**Low-density receptor-like protein (At3g02900) in Arabidopsis thaliana [AT3G02900]**

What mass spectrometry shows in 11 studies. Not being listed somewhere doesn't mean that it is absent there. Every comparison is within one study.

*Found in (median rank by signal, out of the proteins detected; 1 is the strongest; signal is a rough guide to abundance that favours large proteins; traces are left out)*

- mature pollen — rank 1800 of 3700 (1 study)
- seedling — rank 2500 of 5000 (5 studies, 1800 to 4600)
- whole plant — rank 2500 of 4600 (2 studies, 2100 to 2800)
- leaf — rank 2600 of 4300 (1 study)
- seed — rank 4400 of 7800 (1 study)

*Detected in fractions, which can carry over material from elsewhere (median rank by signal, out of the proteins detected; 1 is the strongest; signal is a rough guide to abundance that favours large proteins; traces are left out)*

- seed, monosomes — rank 1000 of 6300 (1 study)

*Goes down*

- imbibed (48 h) vs after-ripened seeds, monosomal fraction — seeds of Arabidopsis thaliana accession Cvi-0 — 2.7-fold (n=3)
- Cvi-0 vs Col-0, imbibed seeds, monosomal fraction — seeds of Arabidopsis thaliana accession Cvi-0 vs seeds of Arabidopsis thaliana accession Col-0 — 2.4-fold (n=3)
- carbon starvation vs control with carbon — Arabidopsis thaliana Col-0 plants — 2-fold (n=4)